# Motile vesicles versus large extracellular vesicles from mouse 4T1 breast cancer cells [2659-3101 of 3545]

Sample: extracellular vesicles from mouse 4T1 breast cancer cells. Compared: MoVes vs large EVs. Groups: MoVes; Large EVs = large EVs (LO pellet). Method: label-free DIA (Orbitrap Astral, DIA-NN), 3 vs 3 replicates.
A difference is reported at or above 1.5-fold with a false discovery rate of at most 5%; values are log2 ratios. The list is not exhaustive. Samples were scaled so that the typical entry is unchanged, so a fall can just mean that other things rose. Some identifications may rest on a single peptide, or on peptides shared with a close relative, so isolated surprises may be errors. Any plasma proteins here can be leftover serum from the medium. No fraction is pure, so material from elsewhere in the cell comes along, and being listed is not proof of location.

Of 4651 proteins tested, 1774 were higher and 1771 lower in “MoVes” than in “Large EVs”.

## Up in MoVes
Gene	Protein	Log2 fold change	Consistent replicates
H2-L	H-2 class I histocompatibility antigen, L-D alpha chain	+1.3	3/3
Tmem177	Transmembrane protein 177	+1.3	3/3
Arg1	Arginase-1	+1.3	3/3
Mtg1	Mitochondrial ribosome-associated GTPase 1	+1.3	3/3
Kif2c	Kinesin-like protein KIF2C	+1.3	3/3
Pdhb	Pyruvate dehydrogenase E1 component subunit beta, mitochondrial	+1.3	3/3
Nceh1	Neutral cholesterol ester hydrolase 1	+1.3	3/3
Nars2	Asparaginyl-tRNA synthetase	+1.3	3/3
Myo10	Unconventional myosin-X	+1.3	3/3
Actrt2	Actin-related protein T2	+1.3	3/3
Sspn	Sarcospan	+1.3	3/3
Vcam1	Vascular cell adhesion protein 1	+1.3	3/3
Acat1	Acetyl-CoA acetyltransferase, mitochondrial	+1.3	3/3
Slc6a6	Sodium- and chloride-dependent taurine transporter	+1.3	3/3
Tlcd1	TLC domain-containing protein 1	+1.3	3/3
Cav1	Caveolin-1	+1.3	3/3
Slc3a2	Amino acid transporter heavy chain SLC3A2	+1.3	3/3
Macrod1	ADP-ribose glycohydrolase MACROD1	+1.3	3/3
Ddr1	Epithelial discoidin domain-containing receptor 1	+1.3	3/3
Hspa2	Heat shock-related 70 kDa protein 2	+1.3	3/3
Plxnb1	Plexin-B1	+1.3	3/3
Srprb	Signal recognition particle receptor subunit beta	+1.3	3/3
Il1r1	Interleukin-1 receptor type 1	+1.3	3/3
Racgap1	Rac GTPase-activating protein 1	+1.3	3/3
Pomgnt2	Protein O-linked-mannose beta-1,4-N-acetylglucosaminyltransferase 2	+1.3	3/3
Loxl4	Lysyl oxidase homolog 4	+1.3	3/3
Ermp1	Endoplasmic reticulum metallopeptidase 1	+1.3	3/3
Lamb3	Laminin subunit beta-3	+1.3	3/3
Aqp1	Aquaporin-1	+1.3	3/3
Suclg2	Succinate--CoA ligase [GDP-forming] subunit beta, mitochondrial	+1.3	3/3
Tmem126b	Complex I assembly factor TMEM126B, mitochondrial	+1.3	3/3
Hmgcl	Hydroxymethylglutaryl-CoA lyase, mitochondrial	+1.3	3/3
Map1lc3b	Microtubule-associated protein 1 light chain 3 beta	+1.3	3/3
Aplp2	Amyloid beta precursor like protein 2	+1.3	3/3
Endod1	Endonuclease domain-containing 1 protein	+1.3	3/3
Mettl17	Ribosome assembly protein METTL17, mitochondrial	+1.3	3/3
Has2	Hyaluronan synthase 2	+1.3	3/3
Trim72	Tripartite motif-containing protein 72	+1.3	3/3
Lamc2	Laminin subunit gamma-2	+1.3	3/3
Tamm41	Phosphatidate cytidylyltransferase, mitochondrial	+1.3	3/3
Acvr1	Activin receptor type-1	+1.3	3/3
Pld3	5'-3' exonuclease PLD3	+1.3	3/3
Slc4a7	Sodium bicarbonate cotransporter 3	+1.3	3/3
Phb2	Prohibitin-2	+1.3	3/3
Ostc	Oligosaccharyltransferase complex subunit OSTC	+1.3	3/3
Uxs1	UDP-glucuronic acid decarboxylase 1	+1.3	3/3
Bmpr1a	Bone morphogenetic protein receptor type-1A	+1.3	3/3
Pnpla8	Calcium-independent phospholipase A2-gamma	+1.3	3/3
Lactb	Serine beta-lactamase-like protein LACTB, mitochondrial	+1.3	3/3
Gcc2	GRIP and coiled-coil domain-containing protein 2	+1.3	3/3
Il1rap	Interleukin-1 receptor accessory protein	+1.3	3/3
Tgfb3	Transforming growth factor beta-3 proprotein	+1.3	3/3
Cpe	Carboxypeptidase E	+1.3	3/3
Stom	Stomatin	+1.3	3/3
Slc7a6	Y+L amino acid transporter 2	+1.3	3/3
Pitpnb	Phosphatidylinositol transfer protein beta isoform	+1.3	3/3
Slc35f6	Solute carrier family 35 member F6	+1.3	3/3
Lpcat3	Lysophospholipid acyltransferase 5	+1.3	3/3
Coq6	Ubiquinone biosynthesis monooxygenase COQ6, mitochondrial	+1.2	3/3
Txnrd3	Thioredoxin reductase 3	+1.2	3/3
Amfr	E3 ubiquitin-protein ligase AMFR	+1.2	3/3
Plekhh2	Pleckstrin homology domain-containing family H member 2	+1.2	3/3
Jagn1	Protein jagunal homolog 1	+1.2	3/3
Lonp1	Lon protease homolog, mitochondrial	+1.2	3/3
Ssr4	Translocon-associated protein subunit delta	+1.2	3/3
Atp5me	ATP synthase F(0) complex subunit e, mitochondrial	+1.2	3/3
Sypl1	Synaptophysin-like protein 1	+1.2	3/3
Nsun4	5-cytosine rRNA methyltransferase NSUN4	+1.2	3/3
Sdcbp2	Syntenin-2	+1.2	3/3
Os9	Protein OS-9	+1.2	3/3
Bri3bp	BRI3-binding protein	+1.2	3/3
Ankh	Mineralization regulator ANKH	+1.2	3/3
Cmtm7	CKLF-like MARVEL transmembrane domain-containing protein 7	+1.2	3/3
Pdha1	Pyruvate dehydrogenase E1 component subunit alpha, somatic form, mitochondrial	+1.2	3/3
Tapbpl	Tapasin-related protein	+1.2	3/3
Hspa1l	Heat shock 70 kDa protein 1-like	+1.2	3/3
Depdc1b	DEP domain-containing protein 1B	+1.2	2/2
Pecr	Peroxisomal trans-2-enoyl-CoA reductase	+1.2	3/3
Smarcc2	SWI/SNF complex subunit SMARCC2	+1.2	2/2
Slc39a13	Zinc transporter ZIP13	+1.2	3/3
Tex264	Testis-expressed protein 264 homolog	+1.2	3/3
Cd151	CD151 antigen	+1.2	3/3
Ormdl3	ORM1-like protein 3	+1.2	3/3
Dohh	Deoxyhypusine hydroxylase	+1.2	3/3
M6pr	Cation-dependent mannose-6-phosphate receptor	+1.2	3/3
Alg9	Alpha-1,2-mannosyltransferase ALG9	+1.2	3/3
Cwh43	PGAP2-interacting protein	+1.2	3/3
Dnajc5	DnaJ homolog subfamily C member 5	+1.2	3/3
Mgrn1	E3 ubiquitin-protein ligase MGRN1	+1.2	3/3
Sdr39u1	Epimerase family protein SDR39U1	+1.2	3/3
Fam50a	Protein FAM50A	+1.2	2/2
Yars2	Tyrosine--tRNA ligase, mitochondrial	+1.2	3/3
Qpctl	Glutaminyl-peptide cyclotransferase-like protein	+1.2	3/3
Mrgpre	Mas-related G-protein coupled receptor member E	+1.2	3/3
Vamp7	Vesicle-associated membrane protein 7	+1.2	3/3
Tctn1	Tectonic-1	+1.2	3/3
Ttc19	Tetratricopeptide repeat protein 19, mitochondrial	+1.2	3/3
Serpine2	Glia-derived nexin	+1.2	3/3
Ephb2	Ephrin type-B receptor 2	+1.2	3/3
Kdm6a	Lysine-specific demethylase 6A	+1.2	3/3
Ly6e	Lymphocyte antigen 6E	+1.2	3/3
B3gnt7	UDP-GlcNAc:betaGal beta-1,3-N-acetylglucosaminyltransferase 7	+1.2	3/3
Dhcr24	Delta(24)-sterol reductase	+1.2	3/3
Got1	Aspartate aminotransferase, cytoplasmic	+1.2	3/3
Pcmt1	Protein-L-isoaspartate(D-aspartate) O-methyltransferase	+1.2	3/3
Clpx	ATP-dependent clpX-like chaperone, mitochondrial	+1.2	3/3
Agpat5	1-acyl-sn-glycerol-3-phosphate acyltransferase epsilon	+1.2	3/3
Abcb1b	ATP-dependent translocase ABCB1	+1.2	3/3
Sdcbp	Syntenin-1	+1.2	3/3
Ecm1	Extracellular matrix protein 1	+1.2	3/3
Slc39a14	Metal cation symporter ZIP14	+1.2	3/3
Trpm7	Transient receptor potential cation channel subfamily M member 7	+1.2	3/3
Lypla1	Acyl-protein thioesterase 1	+1.2	3/3
Fermt2	Fermitin family homolog 2	+1.2	3/3
Slc12a6	Solute carrier family 12 member 6	+1.2	3/3
Pars2	Probable proline--tRNA ligase, mitochondrial	+1.2	3/3
Atp5po	ATP synthase peripheral stalk subunit OSCP, mitochondrial	+1.2	3/3
Slc35a3	UDP-N-acetylglucosamine transporter	+1.2	3/3
Camlg	Guided entry of tail-anchored proteins factor CAMLG	+1.2	3/3
Tmem184b	Transmembrane protein 184B	+1.2	3/3
Slc26a11	Sodium-independent sulfate anion transporter	+1.1	3/3
Galc	Galactocerebrosidase	+1.1	3/3
Pdk3	[Pyruvate dehydrogenase (acetyl-transferring)] kinase isozyme 3, mitochondrial	+1.1	3/3
Rpp38	Ribonuclease P protein subunit p38	+1.1	3/3
Slc44a1	Choline transporter-like protein 1	+1.1	3/3
Adck5	Uncharacterized aarF domain-containing protein kinase 5	+1.1	3/3
Ndufa3	NADH dehydrogenase [ubiquinone] 1 alpha subcomplex subunit 3	+1.1	3/3
Chic2	Cysteine-rich hydrophobic domain-containing protein 2	+1.1	3/3
Syvn1	E3 ubiquitin-protein ligase synoviolin	+1.1	3/3
Leprot	Leptin receptor gene-related protein	+1.1	3/3
Ak2	Adenylate kinase 2, mitochondrial	+1.1	3/3
Nup50	Nuclear pore complex protein Nup50	+1.1	2/2
Slc35c2	Solute carrier family 35 member C2	+1.1	3/3
Nt5e	5'-nucleotidase	+1.1	3/3
Acox1	Peroxisomal acyl-coenzyme A oxidase 1	+1.1	3/3
Aaas	Aladin	+1.1	3/3
Kct2	Keratinocyte-associated transmembrane protein 2	+1.1	3/3
Acot8	Acyl-coenzyme A thioesterase 8	+1.1	3/3
Lcp1	Plastin-2	+1.1	3/3
Mdp1	Magnesium-dependent phosphatase 1	+1.1	3/3
Cldn3	Claudin-3	+1.1	3/3
Itpripl2	Inositol 1,4,5-trisphosphate receptor-interacting protein-like 2	+1.1	3/3
Plscr3	Phospholipid scramblase 3	+1.1	3/3
Tmem254	Transmembrane protein 254	+1.1	3/3
Emp2	Epithelial membrane protein 2	+1.1	3/3
Adam9	Disintegrin and metalloproteinase domain-containing protein 9	+1.1	3/3
Arhgap5	Rho GTPase-activating protein 5	+1.1	3/3
Rdh13	Retinol dehydrogenase 13	+1.1	3/3
Pigu	GPI-anchor transamidase component PIGU	+1.1	3/3
Q9CRC3	UPF0235 protein C15orf40 homolog	+1.1	3/3
Itpr1	Inositol 1,4,5-trisphosphate-gated calcium channel ITPR1	+1.1	3/3
Slc9a1	Sodium/hydrogen exchanger 1	+1.1	3/3
Josd1	Josephin-1	+1.1	3/3
Stim1	Stromal interaction molecule 1	+1.1	3/3
Vkorc1	Vitamin K epoxide reductase complex subunit 1	+1.1	3/3
Tomm5	Mitochondrial import receptor subunit TOM5 homolog	+1.1	3/3
Rnf128	E3 ubiquitin-protein ligase RNF128	+1.1	3/3
Frmd4a	FERM domain-containing protein 4A	+1.1	3/3
Mettl9	Protein-L-histidine N-pros-methyltransferase	+1.1	3/3
Tanc2	Protein TANC2	+1.1	3/3
Surf4	Surfeit locus protein 4	+1.1	3/3
Calm1	Calmodulin-1	+1.1	3/3
Col16a1	Collagen alpha-1(XVI) chain	+1.1	3/3
Cyp20a1	Cytochrome P450 20A1	+1.1	3/3
Nrp2	Neuropilin-2	+1.1	3/3
F3	Tissue factor	+1.1	3/3
Lipg	Endothelial lipase	+1.1	3/3
Acvr2a	Activin receptor type-2A	+1.1	3/3
Msln	Mesothelin	+1.1	3/3
Cab39	Calcium-binding protein 39	+1.1	3/3
St14	Suppressor of tumorigenicity 14 protein homolog	+1.1	3/3
Ace	Angiotensin-converting enzyme	+1.1	3/3
Pex16	Peroxisomal membrane protein PEX16	+1.1	3/3
Qsox1	Sulfhydryl oxidase 1	+1.1	3/3
Acad8	Isobutyryl-CoA dehydrogenase, mitochondrial	+1.1	3/3
Pik3r1	Phosphatidylinositol 3-kinase regulatory subunit alpha	+1.1	2/2
Aldh3a2	Aldehyde dehydrogenase family 3 member A2	+1.1	3/3
Nme2	Nucleoside diphosphate kinase B	+1.1	3/3
Ift25	Intraflagellar transport protein 25 homolog	+1.1	2/2
Cd81	CD81 antigen	+1.1	3/3
Fam177a1	Protein FAM177A1	+1.1	3/3
Itgav	Integrin alpha-V	+1.1	3/3
Wdr48	WD repeat-containing protein 48	+1.1	3/3
Ergic1	Endoplasmic reticulum-Golgi intermediate compartment protein 1	+1.1	3/3
Idua	Alpha-L-iduronidase	+1.1	3/3
Bmpr2	Bone morphogenetic protein receptor type-2	+1.1	3/3
Zdhhc5	Palmitoyltransferase ZDHHC5	+1.1	3/3
Mmp9	Matrix metalloproteinase-9	+1.1	3/3
Nrm	Nurim	+1.1	3/3
Aida	Axin interactor, dorsalization-associated protein	+1.1	3/3
Slc4a2	Anion exchange protein 2	+1.1	3/3
Txnrd1	Thioredoxin reductase 1, cytoplasmic	+1.0	3/3
Scpep1	Retinoid-inducible serine carboxypeptidase	+1.0	3/3
Abhd1	Protein ABHD1	+1.0	3/3
Tmem132a	Transmembrane protein 132A	+1.0	3/3
Dvl1	Segment polarity protein dishevelled homolog DVL-1	+1.0	2/2
Coq7	NADPH-dependent 3-demethoxyubiquinone 3-hydroxylase, mitochondrial	+1.0	3/3
Spg7	Mitochondrial inner membrane m-AAA protease component paraplegin	+1.0	3/3
Hhat	Protein-cysteine N-palmitoyltransferase HHAT	+1.0	3/3
Vps11	Vacuolar protein sorting-associated protein 11 homolog	+1.0	3/3
Glod4	Glyoxalase domain-containing protein 4	+1.0	3/3
Slc30a7	Zinc transporter 7	+1.0	3/3
Tmem11	Transmembrane protein 11, mitochondrial	+1.0	3/3
Hspa8	Heat shock cognate 71 kDa protein	+1.0	3/3
Slc25a13	Electrogenic aspartate/glutamate antiporter SLC25A13, mitochondrial	+1.0	3/3
Wdr1	WD repeat-containing protein 1	+1.0	3/3
Sema3f	Semaphorin-3F	+1.0	3/3
Fxyd5	FXYD domain-containing ion transport regulator 5	+1.0	3/3
Stk10	Serine/threonine-protein kinase 10	+1.0	3/3
Tagln3	Transgelin-3	+1.0	3/3
Rce1	CAAX prenyl protease 2	+1.0	3/3
Slc29a2	Equilibrative nucleoside transporter 2	+1.0	3/3
Ano9	Anoctamin-9	+1.0	3/3
Eif2ak3	Eukaryotic translation initiation factor 2-alpha kinase 3	+1.0	3/3
B9d1	B9 domain-containing protein 1	+1.0	3/3
F2r	Proteinase-activated receptor 1	+1.0	3/3
Ada	Adenosine deaminase	+1.0	3/3
Abca3	Phospholipid-transporting ATPase ABCA3	+1.0	3/3
Lhfpl6	LHFPL tetraspan subfamily member 6 protein	+1.0	3/3
Tctn2	Tectonic-2	+1.0	3/3
Lrp1	Prolow-density lipoprotein receptor-related protein 1	+1.0	3/3
Glipr2	Golgi-associated plant pathogenesis-related protein 1	+1.0	3/3

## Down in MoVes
Gene	Description	Log2 fold change	Consistent replicates
Mtmr10	Myotubularin-related protein 10	-1.3	2/2
U2af1	Splicing factor U2AF 35 kDa subunit	-1.3	2/2
Rab34	Ras-related protein Rab-34	-1.3	3/3
Stk3	Serine/threonine-protein kinase 3	-1.3	3/3
Abi2	Abl interactor 2	-1.3	3/3
Psmd9	26S proteasome non-ATPase regulatory subunit 9	-1.3	3/3
Nt5c3a	Cytosolic 5'-nucleotidase 3A	-1.3	2/2
Mboat7	Membrane-bound acylglycerophosphatidylinositol O-acyltransferase MBOAT7	-1.3	3/3
Macf1	Microtubule-actin cross-linking factor 1, isoforms 1/2/3/4	-1.3	3/3
Snrpf	Small nuclear ribonucleoprotein F	-1.3	3/3
Ddah2	Putative hydrolase DDAH2	-1.3	3/3
Fbxo2	F-box only protein 2	-1.3	3/3
Clu	Clusterin	-1.3	3/3
Q91Z58	Uncharacterized protein C6orf132 homolog	-1.3	2/2
Impa1	Inositol monophosphatase 1	-1.3	3/3
Dcaf7	DDB1- and CUL4-associated factor 7	-1.3	3/3
Psma1	Proteasome subunit alpha type-1	-1.3	3/3
Reps1	RalBP1-associated Eps domain-containing protein 1	-1.3	2/2
Mcts1	Malignant T-cell-amplified sequence 1	-1.3	3/3
Adprh	ADP-ribosylhydrolase ARH1	-1.3	3/3
Mtmr2	Phosphatidylinositol-3,5-bisphosphate 3-phosphatase MTMR2	-1.3	3/3
Glo1	Lactoylglutathione lyase	-1.3	3/3
Atp2a2	Sarcoplasmic/endoplasmic reticulum calcium ATPase 2	-1.3	3/3
Ttpal	Alpha-tocopherol transfer protein-like	-1.3	2/2
Gan	Gigaxonin	-1.3	3/3
Slc67a1	Solute carrier family 22 member 18	-1.3	2/2
Nt5c2	Cytosolic purine 5'-nucleotidase	-1.3	3/3
Rab12	Ras-related protein Rab-12	-1.2	3/3
Rangap1	Ran GTPase-activating protein 1	-1.2	3/3
Memo1	Protein MEMO1	-1.2	3/3
Sh3kbp1	SH3 domain-containing kinase-binding protein 1	-1.2	3/3
Pld2	Phospholipase D2	-1.2	3/3
Washc5	WASH complex subunit 5	-1.2	3/3
Pxk	PX domain-containing protein kinase-like protein	-1.2	3/3
Mospd2	Motile sperm domain-containing protein 2	-1.2	3/3
Isg15	Ubiquitin-like protein ISG15	-1.2	3/3
Cgn	Cingulin	-1.2	3/3
Myo1d	Unconventional myosin-Id	-1.2	3/3
Nup107	Nuclear pore complex protein Nup107	-1.2	3/3
F10	Coagulation factor X	-1.2	3/3
Hmox2	Heme oxygenase 2	-1.2	3/3
Daam1	Disheveled-associated activator of morphogenesis 1	-1.2	3/3
Tbc1d10a	TBC1 domain family member 10A	-1.2	3/3
Sec14l2	SEC14-like protein 2	-1.2	3/3
Cpsf1	Cleavage and polyadenylation specificity factor subunit 1	-1.2	3/3
Dnmt1	DNA (cytosine-5)-methyltransferase 1	-1.2	3/3
Kdm1a	Lysine-specific histone demethylase 1A	-1.2	3/3
Thop1	Thimet oligopeptidase	-1.2	3/3
Ntmt1	N-terminal Xaa-Pro-Lys N-methyltransferase 1	-1.2	3/3
Rnpep	Aminopeptidase B	-1.2	3/3
Hsph1	Heat shock protein 105 kDa	-1.2	3/3
Denr	Density-regulated protein	-1.2	3/3
Gak	Cyclin-G-associated kinase	-1.2	3/3
Gstp1	Glutathione S-transferase P 1	-1.2	3/3
Ptpn14	Tyrosine-protein phosphatase non-receptor type 14	-1.2	3/3
Ppp1r13l	RelA-associated inhibitor	-1.2	3/3
Ube2d3	Ubiquitin-conjugating enzyme E2 D3	-1.2	3/3
Hnrnpl	Heterogeneous nuclear ribonucleoprotein L	-1.2	3/3
Rab10	Ras-related protein Rab-10	-1.2	3/3
Mtmr12	Myotubularin-related protein 12	-1.2	3/3
Abi1	Abl interactor 1	-1.2	3/3
Kctd5	BTB/POZ domain-containing protein KCTD5	-1.2	3/3
Tdrd7	Tudor domain-containing protein 7	-1.2	2/2
Iqsec1	IQ motif and SEC7 domain-containing protein 1	-1.2	3/3
Grcc10	Protein C10	-1.2	3/3
Capg	Macrophage-capping protein	-1.2	3/3
Anapc7	Anaphase-promoting complex subunit 7	-1.2	2/2
Chmp1a	Charged multivesicular body protein 1a	-1.2	3/3
Pfdn5	Prefoldin subunit 5	-1.2	3/3
Crkl	Crk-like protein	-1.2	3/3
Eno3	Beta-enolase	-1.2	3/3
Gphn	Gephyrin	-1.2	3/3
Lsm3	U6 snRNA-associated Sm-like protein LSm3	-1.2	3/3
Dnaja4	DnaJ homolog subfamily A member 4	-1.2	3/3
Ptpn11	Tyrosine-protein phosphatase non-receptor type 11	-1.2	3/3
Pi4k2a	Phosphatidylinositol 4-kinase type 2-alpha	-1.2	3/3
Itsn1	Intersectin-1	-1.2	3/3
Hspa1b	Heat shock 70 kDa protein 1B	-1.2	3/3
Ube4a	Ubiquitin conjugation factor E4 A	-1.2	3/3
Pgk1	Phosphoglycerate kinase 1	-1.2	3/3
Ppid	Peptidyl-prolyl cis-trans isomerase D	-1.2	3/3
Prkar1a	cAMP-dependent protein kinase type I-alpha regulatory subunit	-1.2	3/3
Scin	Scinderin	-1.2	3/3
Crlf3	Cytokine receptor-like factor 3	-1.2	3/3
Eif2b5	Translation initiation factor eIF2B subunit epsilon	-1.2	2/2
Ube2o	(E3-independent) E2 ubiquitin-conjugating enzyme UBE2O	-1.2	2/2
Clns1a	Methylosome subunit pICln	-1.2	3/3
Bnip2	BCL2/adenovirus E1B 19 kDa protein-interacting protein 2	-1.2	3/3
Fhod1	FH1/FH2 domain-containing protein 1	-1.2	3/3
Mif	Macrophage migration inhibitory factor	-1.2	3/3
Ripor1	Rho family-interacting cell polarization regulator 1	-1.2	3/3
Adissp	Adipose-secreted signaling protein	-1.2	3/3
Dkc1	H/ACA ribonucleoprotein complex subunit DKC1	-1.2	3/3
Trpm4	Transient receptor potential cation channel subfamily M member 4	-1.2	3/3
Ptrh2	Peptidyl-tRNA hydrolase 2, mitochondrial	-1.2	3/3
Ltn1	E3 ubiquitin-protein ligase listerin	-1.2	2/2
Metap1	Methionine aminopeptidase 1	-1.2	3/3
Sptan1	Spectrin alpha chain, non-erythrocytic 1	-1.1	3/3
Acss2	Acetyl-coenzyme A synthetase, cytoplasmic	-1.1	3/3
Psmg3	Proteasome assembly chaperone 3	-1.1	3/3
Depdc7	DEP domain-containing protein 7	-1.1	3/3
Wdr12	Ribosome biogenesis protein WDR12	-1.1	3/3
Crip1	Cysteine-rich protein 1	-1.1	2/2
Hspa4	Heat shock 70 kDa protein 4	-1.1	3/3
Pex11b	Peroxisomal membrane protein 11B	-1.1	3/3
Chmp6	Charged multivesicular body protein 6	-1.1	3/3
Tcea1	Transcription elongation factor A protein 1	-1.1	3/3
Glrx3	Glutaredoxin-3	-1.1	3/3
Stxbp2	Syntaxin-binding protein 2	-1.1	3/3
Stxbp3	Syntaxin-binding protein 3	-1.1	3/3
Specc1l	Cytospin-A	-1.1	3/3
Eif6	Eukaryotic translation initiation factor 6	-1.1	3/3
Nme7	Nucleoside diphosphate kinase homolog 7	-1.1	3/3
Psma6	Proteasome subunit alpha type-6	-1.1	3/3
Smpd2	Sphingomyelin phosphodiesterase 2	-1.1	3/3
Isy1	Pre-mRNA-splicing factor ISY1 homolog	-1.1	2/2
Cdca8	Borealin	-1.1	3/3
Acp1	Low molecular weight phosphotyrosine protein phosphatase	-1.1	3/3
Tubb1	Tubulin beta-1 chain	-1.1	3/3
Eps15l1	Epidermal growth factor receptor substrate 15-like 1	-1.1	3/3
Pi4ka	Phosphatidylinositol 4-kinase alpha	-1.1	3/3
Armt1	Damage-control phosphatase ARMT1	-1.1	3/3
Clip1	CAP-Gly domain-containing linker protein 1	-1.1	3/3
Rap1b	Ras-related protein Rap-1b	-1.1	3/3
Polr2g	DNA-directed RNA polymerase II subunit RPB7	-1.1	3/3
Pi4k2b	Phosphatidylinositol 4-kinase type 2-beta	-1.1	3/3
Arhgap1	Rho GTPase-activating protein 1	-1.1	3/3
Bax	Apoptosis regulator BAX	-1.1	3/3
Snx12	Sorting nexin-12	-1.1	3/3
Magoh	Protein mago nashi homolog	-1.1	3/3
Ube2r2	Ubiquitin-conjugating enzyme E2 R2	-1.1	3/3
Micall2	MICAL-like protein 2	-1.1	3/3
Vasp	Vasodilator-stimulated phosphoprotein	-1.1	3/3
Cbfb	Core-binding factor subunit beta	-1.1	3/3
Ptpn21	Tyrosine-protein phosphatase non-receptor type 21	-1.1	3/3
Ufsp2	Ufm1-specific protease 2	-1.1	3/3
Alg5	Dolichyl-phosphate beta-glucosyltransferase	-1.1	3/3
Nup62	Nuclear pore glycoprotein p62	-1.1	3/3
Ppcs	Phosphopantothenate--cysteine ligase	-1.1	2/2
Dhx36	ATP-dependent DNA/RNA helicase DHX36	-1.1	2/2
Glul	Glutamine synthetase	-1.1	2/2
Naa25	N-alpha-acetyltransferase 25, NatB auxiliary subunit	-1.1	3/3
Acap2	Arf-GAP with coiled-coil, ANK repeat and PH domain-containing protein 2	-1.1	3/3
Gsk3a	Glycogen synthase kinase-3 alpha	-1.1	3/3
Eif1	Eukaryotic translation initiation factor 1	-1.1	3/3
Dhrs13	Dehydrogenase/reductase SDR family member 13	-1.1	3/3
Actr3	Actin-related protein 3	-1.1	3/3
Arf3	ADP-ribosylation factor 3	-1.1	3/3
Myof	Myoferlin	-1.1	3/3
Akt1	RAC-alpha serine/threonine-protein kinase	-1.1	3/3
Ostf1	Osteoclast-stimulating factor 1	-1.1	3/3
Prmt7	Protein arginine N-methyltransferase 7	-1.1	2/2
Psma3	Proteasome subunit alpha type-3	-1.1	3/3
Ptpa	Serine/threonine-protein phosphatase 2A activator	-1.0	3/3
Actr2	Actin-related protein 2	-1.0	3/3
Smap2	Stromal membrane-associated protein 2	-1.0	3/3
Vps39	Vam6/Vps39-like protein	-1.0	2/2
Ilvbl	2-hydroxyacyl-CoA lyase 2	-1.0	3/3
Arpc1a	Actin-related protein 2/3 complex subunit 1A	-1.0	3/3
Epn1	Epsin-1	-1.0	3/3
Pacsin3	Protein kinase C and casein kinase II substrate protein 3	-1.0	3/3
Pdzd8	PDZ domain-containing protein 8	-1.0	3/3
Cd14	Monocyte differentiation antigen CD14	-1.0	3/3
Pol	Retrovirus-related Pol polyprotein	-1.0	3/3
Ptpra	Receptor-type tyrosine-protein phosphatase alpha	-1.0	3/3
Arpc4	Actin-related protein 2/3 complex subunit 4	-1.0	3/3
Stx4	Syntaxin-4	-1.0	3/3
Clasp1	CLIP-associating protein 1	-1.0	3/3
Ercc6l	DNA excision repair protein ERCC-6-like	-1.0	3/3
Psat1	Phosphoserine aminotransferase	-1.0	3/3
Grk2	Beta-adrenergic receptor kinase 1	-1.0	3/3
Xdh	Xanthine dehydrogenase/oxidase	-1.0	3/3
Kif4	Chromosome-associated kinesin KIF4	-1.0	3/3
Rmc1	Regulator of MON1-CCZ1 complex	-1.0	3/3
Cd38	ADP-ribosyl cyclase/cyclic ADP-ribose hydrolase 1	-1.0	3/3
Tvp23b	Golgi apparatus membrane protein TVP23 homolog B	-1.0	3/3
Wdr5	WD repeat-containing protein 5	-1.0	3/3
Bag3	BAG family molecular chaperone regulator 3	-1.0	3/3
Cyfip1	Cytoplasmic FMR1-interacting protein 1	-1.0	3/3
Ap1g1	AP-1 complex subunit gamma-1	-1.0	3/3
Ddhd2	Triacylglycerol hydrolase DDHD2	-1.0	3/3
Acsl4	Long-chain-fatty-acid--CoA ligase 4	-1.0	3/3
Ralgapa1	Ral GTPase-activating protein subunit alpha-1	-1.0	3/3
Unc119b	Protein unc-119 homolog B	-1.0	3/3
Tsnax	Translin-associated protein X	-1.0	3/3
Eps8	Epidermal growth factor receptor kinase substrate 8	-1.0	3/3
Gstm2	Glutathione S-transferase Mu 2	-1.0	3/3
Kifbp	KIF-binding protein	-1.0	3/3
Stard10	START domain-containing protein 10	-1.0	3/3
Adcy3	Adenylate cyclase type 3	-1.0	3/3
Llgl1	Lethal(2) giant larvae protein homolog 1	-1.0	3/3
Casp6	Caspase-6	-1.0	3/3
Uaca	Uveal autoantigen with coiled-coil domains and ankyrin repeats	-1.0	3/3
Wwc2	Protein WWC2	-1.0	2/2
Tbl1x	F-box-like/WD repeat-containing protein TBL1X	-1.0	3/3
Dnaaf10	Dynein axonemal assembly factor 10	-1.0	3/3
Psph	Phosphoserine phosphatase	-1.0	3/3
Dmd	Dystrophin	-1.0	3/3
Sphk1	Sphingosine kinase 1	-1.0	3/3
Ralb	Ras-related protein Ral-B	-1.0	3/3
Trim47	E3 ubiquitin-protein ligase TRIM47	-1.0	3/3
Slc6a9	Sodium- and chloride-dependent glycine transporter 1	-1.0	3/3
Deptor	DEP domain-containing mTOR-interacting protein	-1.0	2/2
Rap2c	Ras-related protein Rap-2c	-1.0	3/3
Rel	Proto-oncogene c-Rel	-1.0	3/3
Taok3	Serine/threonine-protein kinase TAO3	-1.0	3/3
Ublcp1	Ubiquitin-like domain-containing CTD phosphatase 1	-1.0	3/3
Csnk1a1	Casein kinase I isoform alpha	-1.0	3/3
Por	NADPH--cytochrome P450 reductase	-1.0	3/3
Ehd4	EH domain-containing protein 4	-1.0	3/3
Mri1	Methylthioribose-1-phosphate isomerase	-1.0	2/2
Tyk2	Non-receptor tyrosine-protein kinase TYK2	-1.0	3/3
Adi1	Acireductone dioxygenase	-1.0	3/3
Ralgapb	Ral GTPase-activating protein subunit beta	-1.0	3/3
Stam	Signal transducing adapter molecule 1	-1.0	3/3
Stk25	Serine/threonine-protein kinase 25	-1.0	3/3
Slk	STE20-like serine/threonine-protein kinase	-1.0	3/3
Lrrk1	Leucine-rich repeat serine/threonine-protein kinase 1	-0.9	3/3
Irf3	Interferon regulatory factor 3	-0.9	2/2
Lrrc8d	Volume-regulated anion channel subunit LRRC8D	-0.9	3/3
Arpc3	Actin-related protein 2/3 complex subunit 3	-0.9	3/3